Whole-cell proteome of human MCF-10A breast epithelial cells carrying an empty BioID vector (rows 1–281 of 3097)

MCF-10A is a spontaneously immortalized, non-tumorigenic human breast epithelial cell line, usually grown in medium supplemented with EGF, insulin, hydrocortisone, cholera toxin and horse serum. These cells had been engineered to express the murine ecotropic receptor for retroviral infection and then transduced with an empty BioID vector, so they serve as the control line in a study of NEK5 overexpression. Whole-cell lysates were digested and analysed by label-free mass spectrometry.

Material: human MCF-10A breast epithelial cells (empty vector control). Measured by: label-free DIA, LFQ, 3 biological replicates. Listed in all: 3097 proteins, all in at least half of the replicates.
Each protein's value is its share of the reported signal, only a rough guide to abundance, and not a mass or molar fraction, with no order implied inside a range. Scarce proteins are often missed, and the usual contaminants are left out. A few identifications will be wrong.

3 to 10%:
* ACTG1 – Actin, cytoplasmic 2 [P63261]

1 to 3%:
* ANXA2/ANXA2P2 – Annexin A2 [P07355]
* EEF1A1/EEF1A1P5 – Elongation factor 1-alpha 1 [P68104]
* ENO1 – Alpha-enolase [P06733]
* GAPDH – Glyceraldehyde-3-phosphate dehydrogenase [P04406]
* HSP90AB1 – Heat shock protein HSP 90-beta [P08238]
* HSPA8 – Heat shock cognate 71 kDa protein [P11142]
* HSPD1 – 60 kDa heat shock protein, mitochondrial [P10809]
* PKM – Pyruvate kinase PKM [P14618]
* PLEC – Plectin [Q15149]

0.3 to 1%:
* ACTN4 – Alpha-actinin-4 [O43707]
* AHNAK – Neuroblast differentiation-associated protein AHNAK [Q09666]
* ALDOA – Fructose-bisphosphate aldolase A [P04075]
* ANXA1 – Annexin A1 [P04083]
* ATP5F1A – ATP synthase F(1) complex subunit alpha, mitochondrial [P25705]
* ATP5F1B – ATP synthase F(1) complex subunit beta, mitochondrial [P06576]
* CANX – Calnexin [P27824]
* CSE1L – Exportin-2 [P55060]
* EEF2 – Elongation factor 2 [P13639]
* FASN – Fatty acid synthase [P49327]
* FLNA – Filamin-A [P21333]
* FLNB – Filamin-B [O75369]
* GSTP1 – Glutathione S-transferase P [P09211]
* H2AC14/H2AC12/H2AJ/… – Histone H2A type 1-J [Q99878]
* H2BC14/H2BC15/H2BC9/… – Histone H2B type 1-M [Q99879]
* HNRNPA2B1 – Heterogeneous nuclear ribonucleoproteins A2/B1 [P22626]
* HNRNPK – Heterogeneous nuclear ribonucleoprotein K [P61978]
* HSP90AA1 – Heat shock protein HSP 90-alpha [P07900]
* HSP90B1 – Endoplasmin [P14625]
* HSPA1B/HSPA1A – Heat shock 70 kDa protein 1B [P0DMV9]
* HSPA5 – Endoplasmic reticulum chaperone BiP [P11021]
* HSPA9 – Stress-70 protein, mitochondrial [P38646]
* KRT18 – Keratin, type I cytoskeletal 18 [P05783]
* KRT7 – Keratin, type II cytoskeletal 7 [P08729]
* LDHA – L-lactate dehydrogenase A chain [P00338]
* LDHB – L-lactate dehydrogenase B chain [P07195]
* LGALS1 – Galectin-1 [P09382]
* LMNA – Prelamin-A/C [P02545]
* MDH2 – Malate dehydrogenase, mitochondrial [P40926]
* MYH9 – Myosin-9 [P35579]
* NCL – Nucleolin [P19338]
* NPM1 – Nucleophosmin [P06748]
* PFN1 – Profilin-1 [P07737]
* PGK1 – Phosphoglycerate kinase 1 [P00558]
* PPIA – Peptidyl-prolyl cis-trans isomerase A [P62937]
* PRDX1 – Peroxiredoxin-1 [Q06830]
* PRDX6 – Peroxiredoxin-6 [P30041]
* S100A8 – Protein S100-A8 [P05109]
* S100A9 – Protein S100-A9 [P06702]
* SLC3A2 – Amino acid transporter heavy chain SLC3A2 [P08195]
* SOD2 – Superoxide dismutase [Mn], mitochondrial [P04179]
* TAGLN2 – Transgelin-2 [P37802]
* TPI1 – Triosephosphate isomerase [P60174]
* TUBA1B – Tubulin alpha-1B chain [P68363]
* TUBB4B – Tubulin beta-4B chain [P68371]
* VCP – Transitional endoplasmic reticulum ATPase [P55072]
* VIM – Vimentin [P08670]
* YWHAE – 14-3-3 protein epsilon [P62258]
* YWHAZ – 14-3-3 protein zeta/delta [P63104]

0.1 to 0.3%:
* ACAT1 – Acetyl-CoA acetyltransferase, mitochondrial [P24752]
* ACLY – ATP-citrate synthase [P53396]
* ACTB – Actin, cytoplasmic 1 [P60709]
* ACTC1/ACTA1 – Actin, alpha cardiac muscle 1 [P68032]
* ACTN1 – Alpha-actinin-1 [P12814]
* AHCY – Adenosylhomocysteinase [P23526]
* ANPEP – Aminopeptidase N [P15144]
* ANXA3 – Annexin A3 [P12429]
* ANXA5 – Annexin A5 [P08758]
* ATIC – Bifunctional purine biosynthesis protein ATIC [P31939]
* ATP1A1 – Sodium/potassium-transporting ATPase subunit alpha-1 [P05023]
* C1QBP – Complement component 1 Q subcomponent-binding protein, mitochondrial [Q07021]
* CALR – Calreticulin [P27797]
* CCT2 – T-complex protein 1 subunit beta [P78371]
* CCT3 – T-complex protein 1 subunit gamma [P49368]
* CCT4 – T-complex protein 1 subunit delta [P50991]
* CCT5 – T-complex protein 1 subunit epsilon [P48643]
* CCT6A – T-complex protein 1 subunit zeta [P40227]
* CCT7 – T-complex protein 1 subunit eta [Q99832]
* CCT8 – T-complex protein 1 subunit theta [P50990]
* CENPF – Centromere protein F [P49454]
* CFL1 – Cofilin-1 [P23528]
* CLIC1 – Chloride intracellular channel protein 1 [O00299]
* CLTC – Clathrin heavy chain 1 [Q00610]
* CSTB – Cystatin-B [P04080]
* DBI – Acyl-CoA-binding protein [P07108]
* DDX17 – Probable ATP-dependent RNA helicase DDX17 [Q92841]
* DHX9 – ATP-dependent RNA helicase A [Q08211]
* DPYSL2 – Dihydropyrimidinase-related protein 2 [Q16555]
* DSP – Desmoplakin [P15924]
* DYNC1H1 – Cytoplasmic dynein 1 heavy chain 1 [Q14204]
* EEF1D – Elongation factor 1-delta [P29692]
* EEF1G – Elongation factor 1-gamma [P26641]
* EFTUD2 – 116 kDa U5 small nuclear ribonucleoprotein component [Q15029]
* EIF4A1 – Eukaryotic initiation factor 4A-I [P60842]
* EIF5A/EIF5AL1 – Eukaryotic translation initiation factor 5A-1 [P63241]
* EPRS1 – Bifunctional glutamate/proline--tRNA ligase [P07814]
* FH – Fumarate hydratase, mitochondrial [P07954]
* FKBP5 – Peptidyl-prolyl cis-trans isomerase FKBP5 [Q13451]
* GANAB – Neutral alpha-glucosidase AB [Q14697]
* GDI2 – Rab GDP dissociation inhibitor beta [P50395]
* GPI – Glucose-6-phosphate isomerase [P06744]
* H1-4 – Histone H1.4 [P10412]
* H1-5 – Histone H1.5 [P16401]
* H3-3A – Histone H3.3 [P84243]
* H4C1 – Histone H4 [P62805]
* HDGF – Hepatoma-derived growth factor [P51858]
* HINT1 – Adenosine 5'-monophosphoramidase HINT1 [P49773]
* HMGB1/HMGB1P1 – High mobility group protein B1 [P09429]
* HNRNPA1/HNRNPA1L2 – Heterogeneous nuclear ribonucleoprotein A1 [P09651]
* HNRNPA3 – Heterogeneous nuclear ribonucleoprotein A3 [P51991]
* HNRNPC – Heterogeneous nuclear ribonucleoproteins C1/C2 [P07910]
* HNRNPD – Heterogeneous nuclear ribonucleoprotein D0 [Q14103]
* HNRNPH1 – Heterogeneous nuclear ribonucleoprotein H [P31943]
* HNRNPL – Heterogeneous nuclear ribonucleoprotein L [P14866]
* HNRNPM – Heterogeneous nuclear ribonucleoprotein M [P52272]
* HNRNPU – Heterogeneous nuclear ribonucleoprotein U [Q00839]
* HSPA4 – Heat shock 70 kDa protein 4 [P34932]
* HSPE1 – 10 kDa heat shock protein, mitochondrial [P61604]
* IARS1 – Isoleucine--tRNA ligase, cytoplasmic [P41252]
* ILF3 – Interleukin enhancer-binding factor 3 [Q12906]
* IQGAP1 – Ras GTPase-activating-like protein IQGAP1 [P46940]
* KPNB1 – Importin subunit beta-1 [Q14974]
* KRT8 – Keratin, type II cytoskeletal 8 [P05787]
* LMNB1 – Lamin-B1 [P20700]
* LRPPRC – Leucine-rich PPR motif-containing protein, mitochondrial [P42704]
* MATR3 – Matrin-3 [P43243]
* MIF – Macrophage migration inhibitory factor [P14174]
* MSN – Moesin [P26038]
* MTHFD1 – C-1-tetrahydrofolate synthase, cytoplasmic [P11586]
* NAMPT – Nicotinamide phosphoribosyltransferase [P43490]
* NME1 – Nucleoside diphosphate kinase A [P15531]
* NME2/NME2P1 – Nucleoside diphosphate kinase B [P22392]
* NNMT – Nicotinamide N-methyltransferase [P40261]
* P4HB – Protein disulfide-isomerase [P07237]
* PA2G4 – Proliferation-associated protein 2G4 [Q9UQ80]
* PABPC1 – Polyadenylate-binding protein 1 [P11940]
* PARK7 – Parkinson disease protein 7 [Q99497]
* PARP1 – Poly [ADP-ribose] polymerase 1 [P09874]
* PCBP1 – Poly(rC)-binding protein 1 [Q15365]
* PDIA3 – Protein disulfide-isomerase A3 [P30101]
* PDIA4 – Protein disulfide-isomerase A4 [P13667]
* PDIA6 – Protein disulfide-isomerase A6 [Q15084]
* PEBP1 – Phosphatidylethanolamine-binding protein 1 [P30086]
* PGAM1 – Phosphoglycerate mutase 1 [P18669]
* PGD – 6-phosphogluconate dehydrogenase, decarboxylating [P52209]
* PHB1 – Prohibitin 1 [P35232]
* PPA1 – Inorganic pyrophosphatase [Q15181]
* PPP2R1A – Serine/threonine-protein phosphatase 2A 65 kDa regulatory subunit A alpha isoform [P30153]
* PRDX2 – Peroxiredoxin-2 [P32119]
* PRDX5 – Peroxiredoxin-5, mitochondrial [P30044]
* PRKCSH – Glucosidase 2 subunit beta [P14314]
* PRKDC – DNA-dependent protein kinase catalytic subunit [P78527]
* PRPF8 – Pre-mRNA-processing-splicing factor 8 [Q6P2Q9]
* PTBP1 – Polypyrimidine tract-binding protein 1 [P26599]
* PTGES3 – Prostaglandin E synthase 3 [Q15185]
* RACK1 – Small ribosomal subunit protein RACK1 [P63244]
* RAN – GTP-binding nuclear protein Ran [P62826]
* RNPEP – Aminopeptidase B [Q9H4A4]
* RPL10A – Large ribosomal subunit protein uL1 [P62906]
* RPL12 – Large ribosomal subunit protein uL11 [P30050]
* RPL18 – Large ribosomal subunit protein eL18 [Q07020]
* RPL3 – Large ribosomal subunit protein uL3 [P39023]
* RPL4 – Large ribosomal subunit protein uL4 [P36578]
* RPL6 – Large ribosomal subunit protein eL6 [Q02878]
* RPL7 – Large ribosomal subunit protein uL30 [P18124]
* RPL7A – Large ribosomal subunit protein eL8 [P62424]
* RPLP0/RPLP0P6 – Large ribosomal subunit protein uL10 [P05388]
* RPLP2 – Large ribosomal subunit protein P2 [P05387]
* RPS12 – Small ribosomal subunit protein eS12 [P25398]
* RPS2 – Small ribosomal subunit protein uS5 [P15880]
* RPS27A/UBA52/UBB/… – Ubiquitin-ribosomal protein eS31 fusion protein [P62979]
* RPS3 – Small ribosomal subunit protein uS3 [P23396]
* RPS3A – Small ribosomal subunit protein eS1 [P61247]
* RPS4X – Small ribosomal subunit protein eS4, X isoform [P62701]
* RPS5 – Small ribosomal subunit protein uS7 [P46782]
* RPSA – Small ribosomal subunit protein uS2 [P08865]
* S100A11 – Protein S100-A11 [P31949]
* S100A2 – Protein S100-A2 [P29034]
* S100A6 – Protein S100-A6 [P06703]
* SERPINB5 – Serpin B5 [P36952]
* SET – Protein SET [Q01105]
* SFN – 14-3-3 protein sigma [P31947]
* SFPQ – Splicing factor, proline- and glutamine-rich [P23246]
* SHMT2 – Serine hydroxymethyltransferase, mitochondrial [P34897]
* SLC25A5 – ADP/ATP translocase 2 [P05141]
* SOD1 – Superoxide dismutase [Cu-Zn] [P00441]
* SPTAN1 – Spectrin alpha chain, non-erythrocytic 1 [Q13813]
* SPTBN1 – Spectrin beta chain, non-erythrocytic 1 [Q01082]
* STIP1 – Stress-induced-phosphoprotein 1 [P31948]
* TCP1 – T-complex protein 1 subunit alpha [P17987]
* TKT – Transketolase [P29401]
* TLN1 – Talin-1 [Q9Y490]
* TMSB10 – Thymosin beta-10 [P63313]
* TPM4 – Tropomyosin alpha-4 chain [P67936]
* TRIM28 – Transcription intermediary factor 1-beta [Q13263]
* TUBB – Tubulin beta chain [P07437]
* TUBB8 – Tubulin beta-8 chain [Q3ZCM7]
* TUFM – Elongation factor Tu, mitochondrial [P49411]
* TXN – Thioredoxin [P10599]
* UBA1 – Ubiquitin-like modifier-activating enzyme 1 [P22314]
* VCL – Vinculin [P18206]
* VDAC1 – Non-selective voltage-gated ion channel VDAC1 [P21796]
* XRCC5 – X-ray repair cross-complementing protein 5 [P13010]
* XRCC6 – X-ray repair cross-complementing protein 6 [P12956]

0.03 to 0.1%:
* AARS1 – Alanine--tRNA ligase, cytoplasmic [P49588]
* ACO2 – Aconitate hydratase, mitochondrial [Q99798]
* ACTR3 – Actin-related protein 3 [P61158]
* AKR1B1 – Aldo-keto reductase family 1 member B1 [P15121]
* ARHGDIA – Rho GDP-dissociation inhibitor 1 [P52565]
* BSG – Basigin [P35613]
* CALM3/CALM2/CALM1 – Calmodulin-3 [P0DP25]
* CAND1 – Cullin-associated NEDD8-dissociated protein 1 [Q86VP6]
* CAP1 – Adenylyl cyclase-associated protein 1 [Q01518]
* CKAP4 – Cytoskeleton-associated protein 4 [Q07065]
* CS – Citrate synthase, mitochondrial [O75390]
* CTNNA1 – Catenin alpha-1 [P35221]
* DDX21 – Nucleolar RNA helicase 2 [Q9NR30]
* DDX39B – Spliceosome RNA helicase DDX39B [Q13838]
* DIAPH1 – Protein diaphanous homolog 1 [O60610]
* EEF1B2 – Elongation factor 1-beta [P24534]
* EIF3A – Eukaryotic translation initiation factor 3 subunit A [Q14152]
* FABP5 – Fatty acid-binding protein 5 [Q01469]
* FDPS – Farnesyl pyrophosphate synthase [P14324]
* FKBP4 – Peptidyl-prolyl cis-trans isomerase FKBP4 [Q02790]
* FSCN1 – Fascin [Q16658]
* G3BP1 – Ras GTPase-activating protein-binding protein 1 [Q13283]
* GART – Trifunctional purine biosynthetic protein adenosine-3 [P22102]
* GLUD1/GLUD2 – Glutamate dehydrogenase 1, mitochondrial [P00367]
* GOT2 – Aspartate aminotransferase, mitochondrial [P00505]
* HADHA – Trifunctional enzyme subunit alpha, mitochondrial [P40939]
* HADHB – Trifunctional enzyme subunit beta, mitochondrial [P55084]
* HNRNPF – Heterogeneous nuclear ribonucleoprotein F [P52597]
* HNRNPR – Heterogeneous nuclear ribonucleoprotein R [O43390]
* HSPB1 – Heat shock protein beta-1 [P04792]
* HSPH1 – Heat shock protein 105 kDa [Q92598]
* HYOU1 – Hypoxia up-regulated protein 1 [Q9Y4L1]
* IMPDH2 – Inosine-5'-monophosphate dehydrogenase 2 [P12268]
* IPO5 – Importin-5 [O00410]
* LARS1 – Leucine--tRNA ligase, cytoplasmic [Q9P2J5]
* MACROH2A1 – Core histone macro-H2A.1 [O75367]
* MAP4 – Microtubule-associated protein 4 [P27816]
* MYL6 – Myosin light polypeptide 6 [P60660]
* PAICS – Bifunctional phosphoribosylaminoimidazole carboxylase/phosphoribosylaminoimidazole succinocarboxamide synthetase [P22234]
* PCBP2 – Poly(rC)-binding protein 2 [Q15366]
* PFKP – ATP-dependent 6-phosphofructokinase, platelet type [Q01813]
* PHGDH – D-3-phosphoglycerate dehydrogenase [O43175]
* PLIN3 – Perilipin-3 [O60664]
* PLS3 – Plastin-3 [P13797]
* PPIB – Peptidyl-prolyl cis-trans isomerase B [P23284]
* PSMA5 – Proteasome subunit alpha type-5 [P28066]
* PSME1 – Proteasome activator complex subunit 1 [Q06323]
* PYGB – Glycogen phosphorylase, brain form [P11216]
* RANBP1 – Ran-specific GTPase-activating protein [P43487]
* RPL13 – Large ribosomal subunit protein eL13 [P26373]
* RPL17 – Large ribosomal subunit protein uL22 [P18621]
* RPL23 – Large ribosomal subunit protein uL14 [P62829]
* RPL23A – Large ribosomal subunit protein uL23 [P62750]
* RPL5 – Large ribosomal subunit protein uL18 [P46777]
* RPL8 – Large ribosomal subunit protein uL2 [P62917]
* RPLP1 – Large ribosomal subunit protein P1 [P05386]
* RPS13 – Small ribosomal subunit protein uS15 [P62277]
* RPS17 – Small ribosomal subunit protein eS17 [P08708]
* RPS18 – Small ribosomal subunit protein uS13 [P62269]
* RPS19 – Small ribosomal subunit protein eS19 [P39019]
* RPS20 – Small ribosomal subunit protein uS10 [P60866]
* RPS25 – Small ribosomal subunit protein eS25 [P62851]
* RPS8 – Small ribosomal subunit protein eS8 [P62241]
* RPS9 – Small ribosomal subunit protein uS4 [P46781]
* RUVBL1 – RuvB-like 1 [Q9Y265]
* S100A14 – Protein S100-A14 [Q9HCY8]
* S100A16 – Protein S100-A16 [Q96FQ6]
* SERBP1 – SERPINE1 mRNA-binding protein 1 [Q8NC51]
* SERPINH1 – Serpin H1 [P50454]
* SND1 – Staphylococcal nuclease domain-containing protein 1 [Q7KZF4]
* SYNCRIP – Heterogeneous nuclear ribonucleoprotein Q [O60506]
* UQCRC1 – Cytochrome b-c1 complex subunit 1, mitochondrial [P31930]
* VDAC2 – Non-selective voltage-gated ion channel VDAC2 [P45880]
* YARS1 – Tyrosine--tRNA ligase, cytoplasmic [P54577]
* YBX3 – Y-box-binding protein 3 [P16989]
* YWHAB – 14-3-3 protein beta/alpha [P31946]
* YWHAQ – 14-3-3 protein theta [P27348]

Cytoplasmic actin, glycolytic enzymes such as GAPDH, enolase, pyruvate kinase and lactate dehydrogenase A, and chaperones of the HSP70 and HSP90 families dominate, as expected for a proliferating cultured line. The simple-epithelial keratins 7 and 18 appear alongside vimentin and the large cytoskeletal linkers plectin and AHNAK, consistent with the mixed basal-like character of MCF-10A cells.